Pseudomonas putida Catalase (katA)

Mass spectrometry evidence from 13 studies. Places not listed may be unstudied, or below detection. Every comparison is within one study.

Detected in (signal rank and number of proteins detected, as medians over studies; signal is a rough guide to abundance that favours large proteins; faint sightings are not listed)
cultured cells [#460 of 2000 (11 studies, middle half 270 to 610)]

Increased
2-aminoethylphosphonate as sole phosphorus source vs low phosphate [membrane-enriched fraction of cultured Pseudomonas putida BIRD-1 ΔaepXVW mutant cells]: 9.3-fold (n=3)
evolved strain LSM1 vs parental strain JE3692, both in glucose minimal medium [cells of engineered Pseudomonas putida KT2440 strains]: 5.2-fold (n=4)

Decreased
gacA deletion vs parent strain [engineered Pseudomonas putida KT2440 strain 2162 cells]: 1.6-fold (n=4)
p-coumarate added to D-alanine and L-malate vs D-alanine and L-malate alone [engineered Pseudomonas putida KT2440 strain grown in M9 minimal medium]: 2.2-fold (n=3)
isoprenol vs no isoprenol [Pseudomonas putida KT2440 strain HGL0496 cultured in M9 glucose medium]: 9.8-fold (n=3)
isoprenol vs no isoprenol [Pseudomonas putida KT2440 strain HGL0500 cultured in M9 glucose medium]: 16-fold (n=3)
isoprenol vs no isoprenol [Pseudomonas putida KT2440 strain HGL0638 cultured in M9 glucose medium]: 7.6-fold (n=3)
isoprenol vs no isoprenol [Pseudomonas putida KT2440 strain HGL0640 cultured in M9 glucose medium]: 5.1-fold (n=3)
0.5 g/L isoprenol vs glucose [Pseudomonas putida KT2440 wild-type cells carrying plasmid pTE518]: 1.6-fold (n=2)
1 g/L isoprenol vs glucose [Pseudomonas putida KT2440 wild-type cells carrying plasmid pTE518]: 2.3-fold (n=2)
2 g/L isoprenol vs glucose [Pseudomonas putida KT2440 wild-type cells carrying plasmid pTE518]: 3.6-fold (n=2)
1 g/L isoprenol vs no isoprenol [Pseudomonas putida KT2440 carrying an empty vector]: 6.5-fold (n=4); this study has 2 more such comparisons
CRISPRi PP_0368+PP_0751+PP_0812+PP_0815 vs control strain [Pseudomonas putida KT2440 CRISPRi strains engineered for isoprenol production]: 2.8-fold (n=3)
CRISPRi PP_0368+PP_0812+PP_0813+PP_0815 vs control strain [Pseudomonas putida KT2440 CRISPRi strains engineered for isoprenol production]: 4.2-fold (n=3)
crcB deletion vs wild type, both without NaF [Pseudomonas putida KT2440 cells in early exponential growth]: 1.6-fold (n=3)
30 mM NaF vs no NaF in PP_3125 deletion [Pseudomonas putida KT2440 cells in early exponential growth]: 1.6-fold (n=3)